Endocytosed surface proteins from hypoxic U3017MG human glioblastoma cells compared with a MesNa-stripped control capture [1-284 of 568]

U3017MG is a patient-derived human glioblastoma culture grown in serum-free neural stem cell medium and kept at 1% oxygen for 24 h. Its surface proteins were labelled with a cleavable, membrane-impermeable biotin and the cells were then warmed for 2 h at 37 °C under hypoxia to allow uptake. Biotin still left on the surface was stripped with MesNa, so the streptavidin capture collects proteins that were internalized. The control capture came from cells whose surface biotin was stripped without an uptake step.

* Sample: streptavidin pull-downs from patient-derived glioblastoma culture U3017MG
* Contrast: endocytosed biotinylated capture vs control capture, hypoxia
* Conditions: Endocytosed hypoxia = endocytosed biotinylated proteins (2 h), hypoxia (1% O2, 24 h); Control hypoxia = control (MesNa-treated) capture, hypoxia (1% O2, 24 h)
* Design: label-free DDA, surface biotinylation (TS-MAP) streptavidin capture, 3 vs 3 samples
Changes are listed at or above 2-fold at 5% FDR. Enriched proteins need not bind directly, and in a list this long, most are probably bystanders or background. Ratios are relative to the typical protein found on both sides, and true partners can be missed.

Of 2039 proteins tested, 568 were enriched.

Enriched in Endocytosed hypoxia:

| Gene | Name | Factor | Consistent replicates | q |
| --- | --- | --- | --- | --- |
| BSG | Basigin | 63x | 3/3 | 6e-07 |
| PLD3 | 5'-3' exonuclease PLD3 | 51x | 3/3 | 0.0001 |
| MRC2 | C-type mannose receptor 2 | 49x | 3/3 | 1e-05 |
| ITGB1 | Integrin beta-1 | 38x | 3/3 | 0.0001 |
| PTGFRN | Prostaglandin F2 receptor negative regulator | 34x | 3/3 | 3e-06 |
| CD276 | CD276 antigen | 31x | 3/3 | 1e-05 |
| SORL1 | Sortilin-related receptor | 30x | 3/3 | 0.0002 |
| CXADR | Coxsackievirus and adenovirus receptor | 30x | 3/3 | 0.0005 |
| SORT1 | Sortilin | 27x | 3/3 | 2e-05 |
| SPPL2A | Signal peptide peptidase-like 2A | 23x | 3/3 | 4e-05 |
| JAM2 | Junctional adhesion molecule B | 22x | 3/3 | 5e-05 |
| NECTIN2 | Nectin-2 | 22x | 3/3 | 0.0003 |
| IGF2R | Cation-independent mannose-6-phosphate receptor | 22x | 3/3 | 3e-07 |
| CPD | Carboxypeptidase D | 21x | 3/3 | 0.0003 |
| MFGE8 | Lactadherin | 19x | 3/3 | 0.0008 |
| SEZ6L | Seizure 6-like protein | 17x | 3/3 | 0.0006 |
| PRDX4 | Peroxiredoxin-4 | 17x | 3/3 | 7e-06 |
| ANTXR1 | Anthrax toxin receptor 1 | 17x | 3/3 | 0.001 |
| OTUB1 | Ubiquitin thioesterase OTUB1 | 17x | 3/3 | 0.0002 |
| FAM171A2 | Protein FAM171A2 | 17x | 3/3 | 0.008 |
| B2M | Beta-2-microglobulin | 17x | 3/3 | 8e-05 |
| NLGN3 | Neuroligin-3 | 16x | 3/3 | 2e-05 |
| EGFR | Epidermal growth factor receptor | 16x | 3/3 | 2e-05 |
| ANO6 | Anoctamin-6 | 16x | 3/3 | 2e-06 |
| CTSC | Dipeptidyl peptidase 1 | 16x | 3/3 | 0.0002 |
| SLC7A1 | High affinity cationic amino acid transporter 1 | 15x | 3/3 | 8e-05 |
| LRP1 | Prolow-density lipoprotein receptor-related protein 1 | 15x | 3/3 | 6e-07 |
| EIF3F | Eukaryotic translation initiation factor 3 subunit F | 14x | 3/3 | 0.0001 |
| EPDR1 | Mammalian ependymin-related protein 1 | 13x | 3/3 | 0.0003 |
| SLC2A3 | Solute carrier family 2, facilitated glucose transporter member 3 | 13x | 3/3 | 0.007 |
| ATIC | Bifunctional purine biosynthesis protein ATIC | 13x | 3/3 | 9e-06 |
| LRP8 | Low-density lipoprotein receptor-related protein 8 | 13x | 3/3 | 0.0002 |
| ABCE1 | ATP-binding cassette sub-family E member 1 | 13x | 3/3 | 0.0005 |
| GGH | Gamma-glutamyl hydrolase | 13x | 3/3 | 0.001 |
| SLC3A2 | Amino acid transporter heavy chain SLC3A2 | 13x | 3/3 | 4e-05 |
| RTCB | RNA-splicing ligase RtcB homolog | 12x | 3/3 | 4e-05 |
| HNRNPH2 | Heterogeneous nuclear ribonucleoprotein H2 | 12x | 3/3 | 0.001 |
| TFRC | Transferrin receptor protein 1 | 12x | 3/3 | 6e-07 |
| GAPVD1 | GTPase-activating protein and VPS9 domain-containing protein 1 | 12x | 3/3 | 6e-05 |
| PSMC3 | 26S proteasome regulatory subunit 6A | 11x | 3/3 | 9e-05 |
| RPL38 | Large ribosomal subunit protein eL38 | 11x | 3/3 | 8e-05 |
| PRCP | Lysosomal Pro-X carboxypeptidase | 11x | 3/3 | 0.0001 |
| DPP6 | A-type potassium channel modulatory protein DPP6 | 11x | 3/3 | 0.0005 |
| VLDLR | Very low-density lipoprotein receptor | 11x | 3/3 | 5e-06 |
| CD47 | Leukocyte surface antigen CD47 | 11x | 3/3 | 4e-05 |
| FAT3 | Protocadherin Fat 3 | 11x | 3/3 | 0.0002 |
| LDLR | Low-density lipoprotein receptor | 11x | 3/3 | 0.001 |
| SEPTIN7 | Septin-7 | 11x | 3/3 | 0.002 |
| PKN1 | Serine/threonine-protein kinase N1 | 11x | 3/3 | 0.0001 |
| CADM2 | Cell adhesion molecule 2 | 11x | 3/3 | 0.0005 |
| NCSTN | Nicastrin | 10x | 3/3 | 7e-06 |
| HADHA | Trifunctional enzyme subunit alpha, mitochondrial | 10x | 3/3 | 2e-05 |
| SEZ6L2 | Seizure 6-like protein 2 | 10x | 3/3 | 0.0002 |
| SLC27A1 | Long-chain fatty acid transport protein 1 | 10x | 3/3 | 0.004 |
| EPHA3 | Ephrin type-A receptor 3 | 9.9x | 3/3 | 8e-06 |
| ELFN1 | Protein ELFN1 | 9.9x | 3/3 | 0.0003 |
| ALCAM | CD166 antigen | 9.9x | 3/3 | 7e-05 |
| SLC1A3 | Excitatory amino acid transporter 1 | 9.9x | 3/3 | 0.0006 |
| EIF4A3 | Eukaryotic initiation factor 4A-III | 9.8x | 3/3 | 5e-05 |
| CDH2 | Cadherin-2 | 9.7x | 3/3 | 9e-06 |
| HLA-B | HLA class I histocompatibility antigen, B alpha chain | 9.7x | 3/3 | 8e-05 |
| M6PR | Cation-dependent mannose-6-phosphate receptor | 9.6x | 3/3 | 0.004 |
| DDR1 | Epithelial discoidin domain-containing receptor 1 | 9.5x | 3/3 | 8e-05 |
| SLITRK2 | SLIT and NTRK-like protein 2 | 9.3x | 3/3 | 3e-05 |
| ILDR2 | Immunoglobulin-like domain-containing receptor 2 | 9.3x | 3/3 | 0.0006 |
| CLIC4 | Chloride intracellular channel protein 4 | 8.9x | 3/3 | 0.0003 |
| KCND3 | A-type voltage-gated potassium channel KCND3 | 8.8x | 3/3 | 0.0005 |
| LGALS1 | Galectin-1 | 8.7x | 3/3 | 0.0001 |
| AIMP1 | Aminoacyl tRNA synthase complex-interacting multifunctional protein 1 | 8.5x | 3/3 | 0.002 |
| VPS35 | Vacuolar protein sorting-associated protein 35 | 8.3x | 3/3 | 4e-05 |
| JAM3 | Junctional adhesion molecule C | 8.2x | 3/3 | 0.001 |
| ABCB6 | ATP-binding cassette sub-family B member 6 | 8.2x | 3/3 | 0.004 |
| ADAM10 | Disintegrin and metalloproteinase domain-containing protein 10 | 8.1x | 3/3 | 7e-06 |
| USP39 | Ubiquitin carboxyl-terminal hydrolase 39 | 8x | 3/3 | 3e-06 |
| SLC44A2 | Choline transporter-like protein 2 | 7.9x | 3/3 | 0.0003 |
| NIBAN2 | Protein Niban 2 | 7.8x | 3/3 | 0.02 |
| ATP1B3 | Sodium/potassium-transporting ATPase subunit beta-3 | 7.8x | 3/3 | 0.0004 |
| FHL1 | Four and a half LIM domains protein 1 | 7.6x | 3/3 | 4e-05 |
| EPB41L2 | Band 4.1-like protein 2 | 7.6x | 3/3 | 0.0001 |
| PRDX1 | Peroxiredoxin-1 | 7.6x | 3/3 | 1e-06 |
| P4HA1 | Prolyl 4-hydroxylase subunit alpha-1 | 7.5x | 3/3 | 0.001 |
| TUBA4A | Tubulin alpha-4A chain | 7.4x | 3/3 | 0.004 |
| CELSR2 | Cadherin EGF LAG seven-pass G-type receptor 2 | 7.4x | 3/3 | 9e-05 |
| FERMT2 | Fermitin family homolog 2 | 7.3x | 3/3 | 2e-05 |
| GNB1 | Guanine nucleotide-binding protein G(I)/G(S)/G(T) subunit beta-1 | 7.1x | 3/3 | 0.0008 |
| RPS27L | Ribosomal protein eS27-like | 7.1x | 3/3 | 0.0008 |
| ITGAV | Integrin alpha-V | 6.8x | 3/3 | 5e-06 |
| DNMT1 | DNA (cytosine-5)-methyltransferase 1 | 6.7x | 3/3 | 0.004 |
| TMEM63B | Mechanosensitive cation channel TMEM63B | 6.7x | 3/3 | 9e-06 |
| EPHB3 | Ephrin type-B receptor 3 | 6.7x | 3/3 | 0.008 |
| HSD17B10 | 3-hydroxyacyl-CoA dehydrogenase type-2 | 6.6x | 3/3 | 0.0001 |
| ABCA3 | Phospholipid-transporting ATPase ABCA3 | 6.6x | 3/3 | 0.0004 |
| SLC4A4 | Electrogenic sodium bicarbonate cotransporter 1 | 6.4x | 3/3 | 0.04 |
| RPS17 | Small ribosomal subunit protein eS17 | 6.4x | 3/3 | 0.0005 |
| LRP6 | Low-density lipoprotein receptor-related protein 6 | 6.4x | 3/3 | 0.0005 |
| CBR1 | Carbonyl reductase [NADPH] 1 | 6.3x | 3/3 | 0.0003 |
| ATP5PO | ATP synthase peripheral stalk subunit OSCP, mitochondrial | 6.2x | 3/3 | 0.0002 |
| GSPT1 | Eukaryotic peptide chain release factor GTP-binding subunit ERF3A | 6.2x | 3/3 | 0.001 |
| SHMT2 | Serine hydroxymethyltransferase, mitochondrial | 6.2x | 3/3 | 9e-05 |
| TWF2 | Twinfilin-2 | 6.1x | 3/3 | 0.0002 |
| TMEM106B | Transmembrane protein 106B | 6.1x | 3/3 | 0.002 |
| GSTO1 | Glutathione S-transferase omega-1 | 6x | 3/3 | 0.0003 |
| BCAM | Basal cell adhesion molecule | 6x | 3/3 | 0.0005 |
| SEPTIN5 | Septin-5 | 5.9x | 3/3 | 0.004 |
| FH | Fumarate hydratase, mitochondrial | 5.9x | 3/3 | 9e-05 |
| SEC22B | Vesicle-trafficking protein SEC22b | 5.8x | 3/3 | 0.04 |
| PRPS1 | Ribose-phosphate pyrophosphokinase 1 | 5.8x | 3/3 | 0.0002 |
| PRDX2 | Peroxiredoxin-2 | 5.8x | 3/3 | 2e-05 |
| GJA1 | Gap junction alpha-1 protein | 5.8x | 3/3 | 0.006 |
| CRB2 | Protein crumbs homolog 2 | 5.7x | 3/3 | 6e-05 |
| EIF4E | Eukaryotic translation initiation factor 4E | 5.7x | 3/3 | 0.0006 |
| CEMIP2 | Cell surface hyaluronidase CEMIP2 | 5.7x | 3/3 | 0.0005 |
| ADSL | Adenylosuccinate lyase | 5.7x | 3/3 | 0.03 |
| ADH5 | Alcohol dehydrogenase class-3 | 5.7x | 3/3 | 0.0002 |
| SCARF2 | Scavenger receptor class F member 2 | 5.6x | 3/3 | 0.002 |
| TNFRSF10B | Tumor necrosis factor receptor superfamily member 10B | 5.6x | 3/3 | 0.0002 |
| ITGA6 | Integrin alpha-6 | 5.6x | 3/3 | 3e-05 |
| PTK7 | Inactive tyrosine-protein kinase 7 | 5.5x | 3/3 | 0.0002 |
| PRDX5 | Peroxiredoxin-5, mitochondrial | 5.5x | 3/3 | 0.0001 |
| SDCBP | Syntenin-1 | 5.5x | 3/3 | 0.0003 |
| PLXNB3 | Plexin-B3 | 5.4x | 3/3 | 0.0006 |
| FARSA | Phenylalanine--tRNA ligase alpha subunit | 5.4x | 3/3 | 0.01 |
| LAP3 | Cytosol aminopeptidase | 5.4x | 3/3 | 0.001 |
| BTAF1 | TATA-binding protein-associated factor 172 | 5.4x | 3/3 | 0.004 |
| KIRREL1 | Kin of IRRE-like protein 1 | 5.4x | 3/3 | 0.001 |
| RPN2 | Dolichyl-diphosphooligosaccharide--protein glycosyltransferase subunit 2 | 5.3x | 3/3 | 0.003 |
| AP3M1 | AP-3 complex subunit mu-1 | 5.3x | 3/3 | 0.002 |
| CKB | Creatine kinase B-type | 5.3x | 3/3 | 7e-06 |
| USO1 | General vesicular transport factor p115 | 5.3x | 3/3 | 0.0007 |
| EIF3L | Eukaryotic translation initiation factor 3 subunit L | 5.3x | 3/3 | 0.002 |
| SLC7A5 | Large neutral amino acids transporter small subunit 1 | 5.2x | 3/3 | 0.0008 |
| CD59 | CD59 glycoprotein | 5.2x | 3/3 | 0.003 |
| AARS1 | Alanine--tRNA ligase, cytoplasmic | 5.2x | 3/3 | 0.0004 |
| LAMC1 | Laminin subunit gamma-1 | 5.1x | 3/3 | 0.001 |
| DLL3 | Delta-like protein 3 | 5.1x | 3/3 | 0.001 |
| GDPD2 | Glycerophosphoinositol inositolphosphodiesterase GDPD2 | 5.1x | 3/3 | 0.0002 |
| RARS1 | Arginine--tRNA ligase, cytoplasmic | 5.1x | 3/3 | 4e-05 |
| HINT1 | Adenosine 5'-monophosphoramidase HINT1 | 5.1x | 3/3 | 0.0002 |
| SV2A | Synaptic vesicle glycoprotein 2A | 5.1x | 3/3 | 0.0006 |
| NFASC | Neurofascin | 5.1x | 3/3 | 0.001 |
| RPS5 | Small ribosomal subunit protein uS7 | 5.1x | 3/3 | 8e-05 |
| SLC1A5 | Neutral amino acid transporter B(0) | 5x | 3/3 | 4e-05 |
| CLIC1 | Chloride intracellular channel protein 1 | 5x | 3/3 | 8e-06 |
| SEC61A1 | Protein transport protein Sec61 subunit alpha isoform 1 | 5x | 3/3 | 0.0002 |
| PSMC4 | 26S proteasome regulatory subunit 6B | 5x | 3/3 | 0.0002 |
| SRP68 | Signal recognition particle subunit SRP68 | 4.9x | 3/3 | 0.005 |
| TMEM30A | Cell cycle control protein 50A | 4.8x | 3/3 | 0.0001 |
| DTYMK | Thymidylate kinase | 4.8x | 3/3 | 0.001 |
| IPO7 | Importin-7 | 4.8x | 3/3 | 0.0002 |
| PVR | Poliovirus receptor | 4.8x | 3/3 | 0.0002 |
| CAPN2 | Calpain-2 catalytic subunit | 4.8x | 3/3 | 0.009 |
| LARS1 | Leucine--tRNA ligase, cytoplasmic | 4.8x | 3/3 | 2e-05 |
| NPEPPS | Puromycin-sensitive aminopeptidase | 4.7x | 3/3 | 4e-05 |
| PREP | Prolyl endopeptidase | 4.7x | 3/3 | 0.0005 |
| NDUFA10 | NADH dehydrogenase [ubiquinone] 1 alpha subcomplex subunit 10, mitochondrial | 4.7x | 3/3 | 0.0003 |
| GCN1 | Stalled ribosome sensor GCN1 | 4.7x | 3/3 | 0.0003 |
| ATP5PB | ATP synthase peripheral stalk subunit b, mitochondrial | 4.7x | 3/3 | 0.0004 |
| RFC2 | Replication factor C subunit 2 | 4.6x | 3/3 | 0.0007 |
| TTYH3 | Protein tweety homolog 3 | 4.6x | 3/3 | 0.0003 |
| CADM1 | Cell adhesion molecule 1 | 4.6x | 3/3 | 0.001 |
| MYO1B | Unconventional myosin-Ib | 4.6x | 3/3 | 0.0008 |
| TTYH1 | Protein tweety homolog 1 | 4.6x | 3/3 | 8e-05 |
| UBASH3B | Ubiquitin-associated and SH3 domain-containing protein B | 4.6x | 3/3 | 0.006 |
| ATP11B | Phospholipid-transporting ATPase IF | 4.6x | 3/3 | 0.0002 |
| NUBP2 | Cytosolic Fe-S cluster assembly factor NUBP2 | 4.6x | 3/3 | 0.002 |
| CDK6 | Cyclin-dependent kinase 6 | 4.5x | 3/3 | 0.0003 |
| PPP1CB | Serine/threonine-protein phosphatase PP1-beta catalytic subunit | 4.5x | 3/3 | 0.01 |
| HLA-A | HLA class I histocompatibility antigen, A alpha chain | 4.5x | 3/3 | 4e-05 |
| ERLIN2 | Erlin-2 | 4.5x | 3/3 | 9e-05 |

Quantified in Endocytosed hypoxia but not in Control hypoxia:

| Gene | Protein | Replicates detected |
| --- | --- | --- |
| CD151 | CD151 antigen | 3/3 |
| SLC19A1 | Reduced folate transporter | 3/3 |
| GNS | N-acetylglucosamine-6-sulfatase | 3/3 |
| NEO1 | Neogenin | 3/3 |
| SLC44A1 | Choline transporter-like protein 1 | 3/3 |
| SEMA4C | Semaphorin-4C | 3/3 |
| RPL26 | Large ribosomal subunit protein uL24 | 3/3 |
| LNPEP | Leucyl-cystinyl aminopeptidase | 3/3 |
| PCDHGB7 | Protocadherin gamma-B7 | 3/3 |
| IDI1 | Isopentenyl-diphosphate Delta-isomerase 1 | 3/3 |
| TUBA1A | Tubulin alpha-1A chain | 3/3 |
| CACNG8 | Voltage-dependent calcium channel gamma-8 subunit | 3/3 |
| NEDD4L | E3 ubiquitin-protein ligase NEDD4-like | 3/3 |
| CD99 | CD99 antigen | 3/3 |
| SNX3 | Sorting nexin-3 | 3/3 |
| SYPL1 | Synaptophysin-like protein 1 | 3/3 |
| SEMA5A | Semaphorin-5A | 3/3 |
| GPM6A | Neuronal membrane glycoprotein M6-a | 3/3 |
| ACTR2 | Actin-related protein 2 | 3/3 |
| EHD4 | EH domain-containing protein 4 | 3/3 |
| CD9 | CD9 antigen | 3/3 |
| PSMD13 | 26S proteasome non-ATPase regulatory subunit 13 | 3/3 |
| LTA4H | Leukotriene A-4 hydrolase | 3/3 |
| NPTN | Neuroplastin | 3/3 |
| DHFR | Dihydrofolate reductase | 3/3 |
| F2R | Proteinase-activated receptor 1 | 3/3 |
| RPS27 | Small ribosomal subunit protein eS27 | 3/3 |
| SLC20A2 | Sodium-dependent phosphate transporter 2 | 3/3 |
| IGLON5 | IgLON family member 5 | 3/3 |
| CYB5R1 | NADH-cytochrome b5 reductase 1 | 3/3 |
| HAT1 | Histone acetyltransferase type B catalytic subunit | 3/3 |
| MYADM | Myeloid-associated differentiation marker | 3/3 |
| CD320 | CD320 antigen | 3/3 |
| EFNB3 | Ephrin-B3 | 3/3 |
| RNF130 | E3 ubiquitin-protein ligase RNF130 | 3/3 |
| YWHAH | 14-3-3 protein eta | 3/3 |
| SCYL1 | N-terminal kinase-like protein | 3/3 |
| DUS3L | tRNA-dihydrouridine(47) synthase [NAD(P)(+)]-like | 3/3 |
| PDIA5 | Protein disulfide-isomerase A5 | 3/3 |
| PSMD12 | 26S proteasome non-ATPase regulatory subunit 12 | 3/3 |
| STOML2 | Stomatin-like protein 2, mitochondrial | 3/3 |
| SLC39A10 | Zinc transporter ZIP10 | 3/3 |
| YWHAE | 14-3-3 protein epsilon | 3/3 |
| RNF13 | E3 ubiquitin-protein ligase RNF13 | 3/3 |
| RFC3 | Replication factor C subunit 3 | 3/3 |
| GPX1 | Glutathione peroxidase 1 | 3/3 |
| KPNA6 | Importin subunit alpha-7 | 3/3 |
| SLIT1 | Slit homolog 1 protein | 3/3 |
| ATAD3B | ATPase family AAA domain-containing protein 3B | 3/3 |
| IDH3B | Isocitrate dehydrogenase [NAD] subunit beta, mitochondrial | 3/3 |
| PTPRS | Receptor-type tyrosine-protein phosphatase S | 3/3 |
| HEXB | Beta-hexosaminidase subunit beta | 3/3 |
| STEAP3 | Metalloreductase STEAP3 | 3/3 |
| PCDHGB2 | Protocadherin gamma-B2 | 3/3 |
| NLGN2 | Neuroligin-2 | 3/3 |
| NLGN4X | Neuroligin-4, X-linked | 3/3 |
| NRP2 | Neuropilin-2 | 3/3 |
| VPS29 | Vacuolar protein sorting-associated protein 29 | 3/3 |
| GGT3P | Putative glutathione hydrolase 3 proenzyme | 3/3 |
| ARHGAP35 | Rho GTPase-activating protein 35 | 3/3 |
| VDAC1 | Non-selective voltage-gated ion channel VDAC1 | 3/3 |
| ACOT13 | Acyl-coenzyme A thioesterase 13 | 3/3 |
| MAN2B1 | Lysosomal alpha-mannosidase | 3/3 |
| NUP62 | Nuclear pore glycoprotein p62 | 3/3 |
| SYT11 | Synaptotagmin-11 | 3/3 |
| ETFA | Electron transfer flavoprotein subunit alpha, mitochondrial | 3/3 |
| COPS4 | COP9 signalosome complex subunit 4 | 3/3 |
| BZW1 | eIF5-mimic protein 2 | 3/3 |
| GEMIN5 | Gem-associated protein 5 | 3/3 |
| NAGK | N-acetyl-D-glucosamine kinase | 3/3 |
| ACADM | Medium-chain specific acyl-CoA dehydrogenase, mitochondrial | 3/3 |
| NCBP1 | Nuclear cap-binding protein subunit 1 | 3/3 |
| TRMT10C | tRNA methyltransferase 10 homolog C | 3/3 |
| PYCR3 | Pyrroline-5-carboxylate reductase 3 | 3/3 |
| XPR1 | Solute carrier family 53 member 1 | 3/3 |
| NME2 | Nucleoside diphosphate kinase B | 3/3 |
| KIAA1549 | UPF0606 protein KIAA1549 | 3/3 |
| ECI2 | Enoyl-CoA delta isomerase 2 | 3/3 |
| TXNDC17 | Thioredoxin domain-containing protein 17 | 3/3 |
| RBX1 | E3 ubiquitin-protein ligase RBX1 | 3/3 |
| TMEM59 | Transmembrane protein 59 | 3/3 |
| RHOC | Rho-related GTP-binding protein RhoC | 3/3 |
| GNA11 | Guanine nucleotide-binding protein subunit alpha-11 | 3/3 |
| SEPTIN8 | Septin-8 | 3/3 |
| CUL2 | Cullin-2 | 3/3 |
| NUDT11 | Diphosphoinositol polyphosphate phosphohydrolase 3-beta | 3/3 |
| CKM | Creatine kinase M-type | 3/3 |
| ARL2 | ADP-ribosylation factor-like protein 2 | 3/3 |
| LZTS1 | Leucine zipper putative tumor suppressor 1 | 3/3 |
| SNX1 | Sorting nexin-1 | 3/3 |
| PPP2CA | Serine/threonine-protein phosphatase 2A catalytic subunit alpha isoform | 3/3 |
| TSFM | Elongation factor Ts, mitochondrial | 3/3 |
| PTPRD | Receptor-type tyrosine-protein phosphatase delta | 3/3 |
| TUBA1C | Tubulin alpha-1C chain | 3/3 |
| CAPZA2 | F-actin-capping protein subunit alpha-2 | 3/3 |
| RPA2 | Replication protein A 32 kDa subunit | 3/3 |
| DCAKD | Dephospho-CoA kinase domain-containing protein | 3/3 |
| SQSTM1 | Sequestosome-1 | 3/3 |
| TSPAN11 | Tetraspanin-11 | 3/3 |
| RELL1 | RELT-like protein 1 | 3/3 |
| NECTIN1 | Nectin-1 | 3/3 |
| ATAD1 | Outer mitochondrial transmembrane helix translocase | 3/3 |
| IPO4 | Importin-4 | 3/3 |
| SLC1A4 | Neutral amino acid transporter A | 3/3 |
| SEPTIN3 | Neuronal-specific septin-3 | 3/3 |
| SCARB1 | Scavenger receptor class B member 1 | 3/3 |
| SEMA6A | Semaphorin-6A | 3/3 |
| LAMP1 | Lysosome-associated membrane glycoprotein 1 | 3/3 |
| SNX4 | Sorting nexin-4 | 3/3 |
| NPC1 | NPC intracellular cholesterol transporter 1 | 3/3 |
| CRYAB | Alpha-crystallin B chain | 3/3 |
| TUBGCP2 | Gamma-tubulin complex component 2 | 3/3 |
| SDC3 | Syndecan-3 | 3/3 |
| DCTN5 | Dynactin subunit 5 | 3/3 |
| OSBP | Oxysterol-binding protein 1 | 3/3 |

Enriched proteins include basigin, integrin beta-1, CD276, CXADR and EGFR. Sorting and trafficking receptors that cycle between the cell surface, endosomes and lysosomes are also prominent, such as sortilin, SORL1, the cation-independent mannose-6-phosphate receptor and MRC2. The lysosomal exonuclease PLD3 is also enriched, which fits a captured internalized pool.